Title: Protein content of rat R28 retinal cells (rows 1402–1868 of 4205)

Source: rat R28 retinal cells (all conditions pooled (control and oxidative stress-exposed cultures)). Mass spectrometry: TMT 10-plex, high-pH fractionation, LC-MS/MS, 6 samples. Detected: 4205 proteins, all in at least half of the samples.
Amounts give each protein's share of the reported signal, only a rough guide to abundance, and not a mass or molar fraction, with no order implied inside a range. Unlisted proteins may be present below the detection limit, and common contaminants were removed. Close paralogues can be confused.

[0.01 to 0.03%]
Abcc4, ATP-binding cassette subfamily C member 4
Abcf2, ATP-binding cassette subfamily F member 2
Abhd10, Abhd10 protein
Abhd12, Lysophosphatidylserine lipase ABHD12
Abhd16a, Phosphatidylserine lipase ABHD16A
Acaca, Acetyl-CoA carboxylase 1
Acap2, Arf-GAP with coiled-coil, ANK repeat and PH domain-containing protein
Acox1, Acyl-coenzyme A oxidase
Acsf3, Acyl-CoA synthetase family member 3
Adh4, Alcohol dehydrogenase class-3
Adk, Adenosine kinase
Adrm1, Proteasomal ubiquitin receptor ADRM1
Agpat3, Agpat3 protein
AI314180, Ecm29 proteasome adaptor and scaffold
Aimp2, Aminoacyl tRNA synthase complex-interacting multifunctional protein 2
Akap17a, A-kinase-anchoring protein 17A
Akr1b1, Aldo-keto reductase family 1 member B1
Ankfy1, Ankyrin repeat and FYVE domain-containing 1
Ano10, Anoctamin
Ano6, Anoctamin
Anxa7, Annexin
Ap1b1, AP complex subunit beta
Ap1g1, AP-1 complex subunit gamma
Arf5, ADP-ribosylation factor 5
Arl6ip1, ADP-ribosylation factor-like 6 interacting protein 1
Arpc1a, Actin-related protein 2/3 complex subunit
Arpc5, Actin-related protein 2/3 complex subunit 5
Asna1, Asna1 protein
Atp11c, Phospholipid-transporting ATPase
Atp1a3, Sodium/potassium-transporting ATPase subunit alpha
Atp2c1, Calcium-transporting ATPase
Atrx, DNA helicase
Auh, AU RNA binding protein/enoyl-coenzyme A hydratase (Predicted), isoform CRA_e
Aurkb, Aurora kinase
Bbx, BBX high mobility group box domain-containing
Bcs1l, Mitochondrial chaperone BCS1
Bdh1, 3-hydroxybutyrate dehydrogenase, type 1, isoform CRA_a
Bicd2, Bicaudal D homolog 2 (Drosophila), isoform CRA_a
Brd3, Bromodomain containing 3 (Predicted), isoform CRA_b
Btf3, Transcription factor BTF3
Bysl, Bystin
Cacna2d1, L-type calcium channel alpha2/delta subunit
Capn2, Calpain-2 catalytic subunit
Capza1, F-actin-capping protein subunit alpha
Capza2, F-actin-capping protein subunit alpha-2
Cars, cysteine--tRNA ligase
Casc4, Protein GOLM2
Cbx8, Chromobox 8
Ccdc137, Coiled-coil domain-containing 137
Ccdc50, Coiled-coil domain-containing protein 50
Cdc42bpb, non-specific serine/threonine protein kinase
Cdca5, Cell division cycle-associated 5
Cdk2, Cyclin-dependent kinase 2
Cdk5rap3, CDK5 regulatory subunit associated protein 3, isoform CRA_b
Cep290, Centrosomal protein 290
Cers2, Ceramide synthase 2
Chd3, DNA helicase
Chmp2b, Charged multivesicular body protein 2B
Chmp4b, Charged multivesicular body protein 4B
Chordc1, Cysteine and histidine-rich domain-containing protein 1
Cisd2, ZnF_CDGSH domain-containing protein
Clasp2, CLIP-associating protein 2
Clpb, ClpB caseinolytic peptidase B homolog (E. coli)
Clpp, ATP-dependent Clp protease proteolytic subunit
Cnn2, Calponin
Cnot2, CCR4-NOT transcription complex, subunit 2
Cnot3, CCR4-NOT transcription complex, subunit 3
Col4a1, Collagen type IV alpha 1 chain
Cops7a, COP9 signalosome subunit 7A
Coq9, Ubiquinone biosynthesis protein
COX2, Cytochrome c oxidase subunit 2
Cox7a2l, Cox7a2l protein
Cpne1, Copine-1
Cpsf3, Cleavage and polyadenylation-specific factor 3
Cpsf4, Cleavage and polyadenylation specificity factor subunit 4
Cpt1a, carnitine O-palmitoyltransferase
Cr1l, Membrane cofactor protein
Creb1, Cyclic AMP-responsive element-binding protein 1
Crebbp, histone acetyltransferase
Csnk2b, Casein kinase II subunit beta
Csrp1, Cysteine and glycine-rich protein 1
Ctage5, MIA SH3 domain ER export factor 2
Ctbp2, C-terminal-binding protein 2
Cul5, Cullin-5
Cwc22, CWC22 spliceosome-associated protein
Cyb5r1, NADH-cytochrome b5 reductase
Cyb5r3, NADH-cytochrome b5 reductase
Cyfip1, Cytoplasmic FMR1-interacting protein
D2hgdh, D2hgdh protein
Dag1, Dystroglycan 1
Dazap1, DAZ-associated protein 1
Dcaf7, DDB1 and CUL4-associated factor 7
Ddx10, RNA helicase
Ddx27, RNA helicase
DDX3Y, RNA helicase
Ddx47, RNA helicase
Dhfr, Dihydrofolate reductase
Dhx36, RNA helicase
Dhx37, DEAH-box helicase 37
Diablo, Direct IAP-binding protein with low pI
Dipk2a, Divergent protein kinase domain 2A
Dis3, Dis3 protein
Dnaja2, DnaJ (Hsp40) homolog, subfamily A, member 2
Dnajc13, DnaJ heat shock protein family (Hsp40) member C13
Dpp3, Dipeptidyl peptidase 3
Dst, Dystonin
Dtx3l, E3 ubiquitin-protein ligase
Dync1li1, Dynein light intermediate chain
Dync1li2, Dynein light intermediate chain
Ecsit, Evolutionarily conserved signaling intermediate in Toll pathway, mitochondrial
Edem3, alpha-1,2-Mannosidase
Edf1, Endothelial differentiation-related factor 1
Eea1, Early endosome antigen 1
Efnb1, Ephrin B1, isoform CRA_a
Ehd4, EH-domain-containing 4
Eif2b4, Translation initiation factor eIF-2B subunit delta
Eif3i, Eukaryotic translation initiation factor 3 subunit I
Eif3j, Eukaryotic translation initiation factor 3 subunit J
Eif4e, Eukaryotic translation initiation factor 4E
Eif5, Eukaryotic translation initiation factor 5
Elp3, Elongator complex protein 3
Emb, Embigin
Emd, Emd protein
Endod1, Endonuclease domain-containing 1
Enpp4, bis(5-adenosyl)-triphosphatase
ENSRNOG00000067128, Peptidyl-prolyl cis-trans isomerase
ENSRNOG00000067330, Mitochondrial ribosomal protein L40
Ep400, E1A-binding protein p400
Epdr1, Mammalian ependymin-related protein 1
Erc1, ELKS/Rab6-interacting/CAST family member 1
Erh, Enhancer of rudimentary homolog
Exoc2, Exocyst complex component 2
Exosc9, Exosome complex component RRP45
Fam20b, FAM20B, glycosaminoglycan xylosylkinase
Far1, Fatty acyl-CoA reductase
Fis1, Mitochondrial fission 1 protein
Fkbp5, peptidylprolyl isomerase
Fkbp8, peptidylprolyl isomerase
Flii, FLII, actin-remodeling protein
Fundc2, FUN14 domain-containing 2
Gabpa, GA-binding protein transcription factor subunit alpha
Galnt1, Polypeptide N-acetylgalactosaminyltransferase
Gatad2b, GATA zinc finger domain-containing 2B
Gbp2, Guanylate binding protein 2
Gcdh, Glutaryl-CoA dehydrogenase
Gdi1, Rab GDP dissociation inhibitor
Gemin4, Gem (nuclear organelle)-associated protein 4
Gfm2, Ribosome-releasing factor 2, mitochondrial
Ghitm, Growth hormone-inducible transmembrane protein
Glipr2, GLI pathogenesis-related 2
Glt8d1, Glycosyltransferase 8 domain-containing protein 1
Gna13, Guanine nucleotide-binding protein subunit alpha-13
Gnai3, Guanine nucleotide binding protein alpha inhibiting 3
Gnao1, Guanine nucleotide-binding protein G(o) subunit alpha
Gnb1, Guanine nucleotide-binding protein G(I)/G(S)/G(T) subunit beta-1
Gnptab, N-acetylglucosamine-1-phosphate transferase subunits alpha and beta
Golga2, Golgin subfamily A member 2
Golm1, Golgi membrane protein 1
Gps1, COP9 signalosome complex subunit 1
Gpx8, Glutathione peroxidase
Gsn, Gelsolin
Gstp1, Glutathione S-transferase
Gtf3c3, General transcription factor IIIC subunit 3
Gtf3c5, General transcription factor IIIC subunit 5
Gtpbp1, GTP-binding protein 1
Hat1, Histone acetyltransferase type B catalytic subunit
HBO1, histone acetyltransferase
Hdgfl2, Hepatoma-derived growth factor-related protein 2
Heg1, Heart development protein with EGF-like domains 1
Hgs, Hepatocyte growth factor-regulated tyrosine kinase substrate
Hsd17b7, 3beta-hydroxysteroid 3-dehydrogenase
Hsp90aa1, Heat shock protein 86
Ict1, Mitochondrial ribosomal protein L58
Igf1r, Tyrosine-protein kinase receptor
Ilk, Integrin-linked protein kinase
Impa1, Inositol-1-monophosphatase
Ints5, Integrator complex subunit 5
Ipo4, Importin 4
Ipo7, Importin 7
Isg15, ISG15 ubiquitin-like modifier
Itga5, Integrin subunit alpha 5
Itga6, Integrin subunit alpha 6
Itpr1, Inositol 1,4,5-trisphosphate receptor
Kdelc1, Protein O-glucosyltransferase 2
Kif13b, Kinesin family member 13B
Kif4a, Kinesin family member 4A
Kif4b, Kinesin family member 4B
Kin, Kin17 DNA and RNA-binding protein
Kmt2a, Histone-lysine N-methyltransferase
Lamb2, Laminin subunit beta-2
Lars2, leucine--tRNA ligase
Lig1, DNA ligase
Lims1, LIM and senescent cell antigen-like-containing domain protein
LOC100360750, RCG51654, isoform CRA_a
LOC100361838, Small nuclear ribonucleoprotein E
LOC100365676, Very-long-chain (3R)-3-hydroxyacyl-CoA dehydratase
LOC100909464, Serine/threonine-protein phosphatase 2A 56 kDa regulatory subunit
LOC100909580, Membrane bound O-acyltransferase domain containing 7-like 1
LOC100910212, Protein quaking-like
LOC100911427, 60S ribosomal protein L30
LOC310177, Spliceosome-associated protein CWC15 homolog
LOC682914, Zinc finger protein 326
LOC684976, Translation machinery-associated protein 7
LOC686349, Nuclear receptor-binding SET domain protein 2
Lpcat3, Lysophospholipid acyltransferase 5
Lrrfip1, Leucine-rich repeat flightless-interacting protein 1
Luzp1, Leucine zipper protein 1
Map2, Microtubule-associated protein
Map4k4, Mitogen-activated protein kinase kinase kinase kinase 4
Marcks, Myristoylated alanine-rich C-kinase substrate
Mbd3, Methyl-CpG-binding domain protein 3
Mcu, Calcium uniporter protein
Med20, Mediator of RNA polymerase II transcription subunit 20
Mesd, LRP chaperone MESD
Micu1, Calcium uptake protein 1, mitochondrial
Mmgt1, Membrane magnesium transporter
Mob4, MOB-like protein phocein
Morc2, MORC family CW-type zinc finger 2
Mov10, RNA helicase
Mrpl15, 39S ribosomal protein L15, mitochondrial
Mrpl38, 39S ribosomal protein L38, mitochondrial
Mrpl39, Mitochondrial ribosomal protein L39
Mrpl45, Mitochondrial ribosomal protein L45
Mrpl51, 39S ribosomal protein L51, mitochondrial
Mrps15, 28S ribosomal protein S15, mitochondrial
Mtap, S-methyl-5-thioadenosine phosphorylase
Mtch2, Mitochondrial carrier 2
Mtf2, Metal response element-binding transcription factor 2
Mut, Methylmalonyl-CoA mutase, mitochondrial
Myl6, Myosin light polypeptide 6
Myo18a, Unconventional myosin-XVIIIa
Myo5a, Unconventional myosin-Va
Naa50, N(alpha)-acetyltransferase 50, NatE catalytic subunit
Naglu, N-acetyl-alpha-glucosaminidase
Napg, NSF attachment protein gamma
Ncapd3, Condensin-2 complex subunit D3
Ncapg2, Non-SMC condensin II complex, subunit G2
Ncbp1, Nuclear cap-binding protein subunit 1
Ndufa2, NADH dehydrogenase [ubiquinone] 1 alpha subcomplex subunit 2
Ndufaf2, NADH:ubiquinone oxidoreductase complex assembly factor 2
Ndufaf4, NADH dehydrogenase [ubiquinone] 1 alpha subcomplex assembly factor 4
Ndufb10, NADH dehydrogenase [ubiquinone] 1 beta subcomplex subunit 10
Ndufb6, NADH dehydrogenase [ubiquinone] 1 beta subcomplex subunit 6
Ndufs2, NADH dehydrogenase [ubiquinone] iron-sulfur protein 2, mitochondrial
Nelfa, Wolf-Hirschhorn syndrome candidate 2 (Human)
Nelfe, Negative elongation factor E
Nemf, Nuclear export mediator factor
Nhp2, Ribonucloprotein
Nip7, 60S ribosome subunit biogenesis protein NIP7 homolog
Nipsnap3b, Nipsnap homolog 3A (C. elegans)
Nkapl, NF-kappa-B-activating protein
Nol11, Nucleolar protein 11
Nol6, Nucleolar protein 6
Nol7, Nucleolar protein 7
Nop16, Nucleolar protein 16
Notch2, Neurogenic locus notch homolog protein 2
Nras, small monomeric GTPase
Nrf1, Nuclear respiratory factor 1
Nsa2, Ribosome biogenesis protein NSA2 homolog
Nt5e, 5-nucleotidase
Nup85, Nuclear pore complex protein Nup85
Orc3, Origin recognition complex subunit 3
Osbpl9, Oxysterol-binding protein
Otub1, ubiquitinyl hydrolase 1
P3h3, procollagen-proline 3-dioxygenase
Pabpn1, Poly(A) binding protein, nuclear 1, isoform CRA_a
Papss1, Papss1 protein
Pcyox1l, Prenylcysteine oxidase 1-like
Pdcd4, Programmed cell death protein 4
Pdpr, Pyruvate dehydrogenase phosphatase regulatory subunit
Pecr, Peroxisomal trans-2-enoyl-CoA reductase
Pex14, Peroxisomal membrane protein PEX14
Pfdn2, Prefoldin subunit 2
Pfkm, ATP-dependent 6-phosphofructokinase
Pfkp, 6-phosphofructokinase
Pgam5, Serine/threonine-protein phosphatase PGAM5, mitochondrial
Phf2, PHD finger protein 2
Phf3, PHD finger protein 3
Phf6, PHD finger protein 6
Pigk, GPI-anchor transamidase
Plaa, Phospholipase A-2-activating protein
Plbd2, Phospholipase B-like
Pld3, 5-3 exonuclease PLD3
Pnisr, PNN-interacting serine and arginine-rich protein
Pogz, Pogo transposable element-derived with ZNF domain
Poldip2, DNA polymerase delta-interacting protein 2
Pomt1, Dolichyl-phosphate-mannose--protein mannosyltransferase
Ppfia1, PTPRF-interacting protein alpha 1
Ppic, Peptidyl-prolyl cis-trans isomerase
Ppp1r8, Protein phosphatase 1, regulatory (Inhibitor) subunit 8
Ppp3ca, Serine/threonine-protein phosphatase
Ppp5c, Serine/threonine-protein phosphatase
Ppt1, Palmitoyl-protein thioesterase 1
Prc1, Protein regulator of cytokinesis 1
Prex1, Phosphatidylinositol-3,4,5-trisphosphate-dependent Rac exchange factor 1
Prmt5, Protein arginine N-methyltransferase 5
Prps1l1, ribose-phosphate diphosphokinase
Prrc1, Protein PRRC1
Psmb4, Proteasome subunit beta type-4
Psmd12, Proteasome (Prosome, macropain) 26S subunit, non-ATPase, 12
Psmd4, 26S proteasome non-ATPase regulatory subunit 4
Ptges3, Prostaglandin E synthase 3
Ptpn1, Tyrosine-protein phosphatase non-receptor type
Ptrf, Caveolae-associated protein 1
Ptrh2, aminoacyl-tRNA hydrolase
Pura, WAS/WASL-interacting protein family member 3-like
Pygb, Alpha-1,4 glucan phosphorylase
Rab13, Ras-related protein Rab-13
Rab35, Ras-related protein Rab-35
Rad23b, UV excision repair protein RAD23
Ralb, small monomeric GTPase
Rangap1, RAN GTPase-activating protein 1
Rap1a, RCG51808, isoform CRA_b
Rap2c, Ras-related protein Rap-2
Rbbp5, RB-binding protein 5, histone lysine methyltransferase complex subunit
Rbm5, RNA-binding protein 5
Rbms3, RNA-binding motif, single-stranded-interacting protein 1
Rfc3, Replication factor C (Activator 1) 3
RGD1308139, Nuclear cap-binding protein subunit 3
RGD1310769, Ergosterol biosynthesis 28 homolog
RGD1560186, 60S ribosomal protein L37
Rint1, RAD50 interactor 1
Rock2, Rho-associated protein kinase
Rpl30-ps1, 60S ribosomal protein L30
Rprd1a, Regulation of nuclear pre-mRNA domain-containing protein
Rpsa, 40S ribosomal protein SA
Rrp1b, Ribosomal RNA-processing 1B
Rsrc1, Serine/Arginine-related protein 53
Rsu1, Ras suppressor protein 1
RT1-A1b, A1b
Rtp4, Receptor (chemosensory) transporter protein 4
Sar1a, Secretion-associated, Ras-related GTPase 1A
Sec23a, Protein transport protein SEC23
Seh1l, Centrosomal protein 192
Sept9, Sept9 protein
Serpinb6, Serine (Or cysteine) peptidase inhibitor, clade B, member 6a
Setd2, [histone H3]-lysine(36) N-trimethyltransferase
Sgta, Small glutamine-rich tetratricopeptide repeat-containing protein alpha
Sh3gl1, Endophilin-A2
Slc25a1, Tricarboxylate transport protein, mitochondrial
Slc27a1, Long-chain fatty acid transport protein 1
Slc27a4, Solute carrier family 27 (Fatty acid transporter), member 4
Slc2a1, Solute carrier family 2, facilitated glucose transporter member 1
Slc7a6, Y+L amino acid transporter 2
Smarcd2, SWI/SNF-related matrix-associated actin-dependent regulator of chromatin subfamily D member 2
Smn1, SMN splice variant
Snx2, Sorting nexin-2
Snx5, Sorting nexin-5
Spag9, Sperm-associated antigen 9
Spats2l, SPATS2-like protein
Spin1, Spindlin-1
Srfbp1, Serum response factor-binding protein 1
Srp9, Signal recognition particle 9 kDa protein
Srsf11, Similar to splicing factor p54, isoform CRA_b
Srsf7, RCG61762, isoform CRA_b
Ssbp1, Single-stranded DNA-binding protein
Ssr4, Translocon-associated protein subunit delta
Stag1, Cohesin subunit SA
Stat1, Signal transducer and activator of transcription
Stat3, Signal transducer and activator of transcription
Stn1, CST complex subunit STN1
Stx12, Syntaxin-12
Stx5, Syntaxin-5
Supv3l1, ATP-dependent RNA helicase SUPV3L1, mitochondrial
Surf4, Surfeit locus protein 1
Tacc1, Transforming, acidic coiled-coil-containing protein 1
Taok1, Serine/threonine-protein kinase TAO1
Tdrkh, RCG51933, isoform CRA_a
Tgfb2, Transforming growth factor beta
Thoc5, THO complex subunit 5 homolog
Timmdc1, Complex I assembly factor TIMMDC1, mitochondrial
Tln2, Talin 2
Tmod3, RCG25684, isoform CRA_a
Tmx3, Thioredoxin-related transmembrane protein 3
Tomm22, Mitochondrial import receptor subunit TOM22 homolog
Tpm4, Tropomyosin alpha-4 chain
Trim33, Tripartite motif-containing 33
Trip11, Thyroid hormone receptor interactor 11
Trir, Telomerase RNA component interacting RNase
Tsg101, Tumor susceptibility gene 101 protein
Tspan6, Tetraspanin
Tst, Sulfurtransferase
Uba6, E1 ubiquitin-activating enzyme
Ube2l3, Ube2l3 protein
Ube4a, Ubiquitin conjugation factor E4
Ugp2, UTP--glucose-1-phosphate uridylyltransferase
Uhrf2, RING-type E3 ubiquitin transferase
Uqcc1, Ubiquinol-cytochrome c reductase complex assembly factor 1
Use1, Vesicle transport protein USE1
Uso1, General vesicular transport factor p115
Utrn, Utrophin
Uxs1, UDP-glucuronic acid decarboxylase 1
Vamp2, Vesicle-associated membrane protein 3
Wapal, WAPL cohesin release factor
Wdr11, WD repeat domain 11
Wdr18, WD repeat-containing protein 18
Wdr26, WD repeat-containing protein 26
Wls, Protein wntless homolog
Wtap, Pre-mRNA-splicing regulator WTAP
Xpnpep1, Xaa-Pro aminopeptidase 1
Xpo5, Exportin 5
Xpo7, Exportin 7
Xrcc6, X-ray repair cross-complementing 6
Yeats2, YEATS domain-containing 2
Yes1, Tyrosine-protein kinase
Ywhab, 14-3-3 protein beta/alpha
Yy1, Transcription factor YY1
Zc3h13, Zinc finger CCCH type-containing 13
Zc3h4, Zinc finger CCCH-type-containing 4
Zcchc8, Zinc finger CCHC domain-containing protein 8
Zfp512b, Zinc finger protein 512B
Zranb2, Zinc finger Ran-binding domain-containing protein 2
Zwint, Neuroprotective protein 8

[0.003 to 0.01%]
Aass, Alpha-aminoadipic semialdehyde synthase, mitochondrial
Aatf, Protein AATF
Acad8, Acyl-CoA dehydrogenase family, member 8
Adam9, ADAM metallopeptidase domain 9
Alg2, Alg2 protein
Arl8a, ADP-ribosylation factor-like GTPase 8A
Bop1, Ribosome biogenesis protein BOP1
Bri3bp, Bri3 binding protein
Capn1, Calpain-1 catalytic subunit
Cask, Peripheral plasma membrane protein CASK
Ccdc88c, Coiled-coil domain-containing 88C
Chchd2, Coiled-coil-helix-coiled-coil-helix domain containing 2
Cops3, COP9 signalosome complex subunit 3
Cops5, COP9 (Constitutive photomorphogenic) homolog, subunit 5 (Arabidopsis thaliana)
Cstf1, Cleavage stimulation factor 50 kDa subunit
Cul1, Cullin 1
Dap3, Death-associated protein 3
Dbn1, Drebrin E
Ddx24, RNA helicase
Extl3, Exostosin-like glycosyltransferase 3
Fmr1, Fragile X messenger ribonucleoprotein 1
Fscn1, Fascin
G6pc, Glucose-6-phosphatase catalytic subunit 1
Got1, Aspartate aminotransferase
Hdac1l, Histone deacetylase 1
Kdm1a, Lysine-specific histone demethylase
Kdm3b, Lysine demethylase 3B
Lama5, Laminin subunit alpha 5
LOC100361537, Peptidylprolyl isomerase-like 2
Ltbp3, Latent-transforming growth factor beta-binding protein 3
Mat2b, Methionine adenosyltransferase 2 subunit beta
Mgme1, Mitochondrial genome maintenance exonuclease 1
Mrpl16, 39S ribosomal protein L16, mitochondrial
Naa10, N-terminal amino-acid N(alpha)-acetyltransferase NatA
Nabp2, SOSS complex subunit B1
Nmt1, Glycylpeptide N-tetradecanoyltransferase
Pip4k2c, Phosphatidylinositol 5-phosphate 4-kinase type-2 gamma
Pnpla8, Calcium-independent phospholipase A2-gamma
Polr2e, DNA-directed RNA polymerase II subunit E
Ppih, Peptidyl-prolyl cis-trans isomerase
Ppp2r1b, Serine/threonine-protein phosphatase 2A 65 kDa regulatory subunit A beta isoform
Prpf38a, Pre-mRNA-splicing factor 38A
Psmb5, Proteasome subunit beta
Rexo2, Oligoribonuclease, mitochondrial
RGD1304704, RNA transcription, translation and transport factor protein
Rragc, Ras-related GTP-binding protein
Sap130, Sin3A-associated protein 130
Sbds, Ribosome maturation protein SBDS
Sdf4, 45 kDa calcium-binding protein
Sec23ip, RCG40648, isoform CRA_b
Slc9a3r2, Na(+)/H(+) exchange regulatory cofactor NHE-RF
Sptb, Spectrin beta chain
Sptlc1, Serine palmitoyltransferase 1
Wnk1, non-specific serine/threonine protein kinase